RAB11FIP2 Rab11 family-interacting protein 2, Sus scrofa

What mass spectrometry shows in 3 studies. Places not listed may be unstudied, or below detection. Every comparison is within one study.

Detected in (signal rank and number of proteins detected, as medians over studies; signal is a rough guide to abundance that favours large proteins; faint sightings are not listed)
  caudate nucleus [rank 3000 of 5100 (1 study)]
  pancreas [rank 3900 of 6900 (1 study)]

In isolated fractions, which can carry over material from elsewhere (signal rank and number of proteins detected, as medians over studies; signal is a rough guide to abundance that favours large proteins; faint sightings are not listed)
  gastric parietal cells, tubulovesicles [rank 310 of 2400 (1 study)]